# RDH13, Retinol dehydrogenase 13 in Sus scrofa

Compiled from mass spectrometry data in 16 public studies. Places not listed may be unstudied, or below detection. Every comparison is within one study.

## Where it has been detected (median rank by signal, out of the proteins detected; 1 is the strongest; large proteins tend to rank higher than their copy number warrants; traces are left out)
* oocytes  no. 310 of 1700 (1 study)
* heart  no. 700 of 1400 (1 study)
* heart left ventricle  no. 1200 of 3500 (1 study)
* heart  no. 1200 of 2400 (1 study)
* caudate nucleus  no. 1800 of 5100 (1 study)
* sperm  no. 1200 of 1700 (1 study)
* duodenum  no. 1700 of 3500 (1 study)
* anterior pituitary cells  no. 2400 of 6400 (1 study)
* stomach pylorus  no. 1700 of 3000 (1 study)
* liver  no. 2300 of 5600 (1 study)
* longissimus dorsi muscle  no. 2200 of 5100 (1 study)
* cerebral cortex  no. 2100 of 4600 (1 study)
* jejunum  no. 2000 of 3500 (1 study)
* skeletal muscle  no. 1900 of 3000 (1 study)
* pancreatic ductal organoids  no. 3300 of 8300 (1 study)
* lung  no. 2800 of 4600 (1 study)
* pancreas  no. 3500 of 6500 (2 studies, 3200 to 3800)
* pituitary gland  no. 4000 of 6400 (1 study)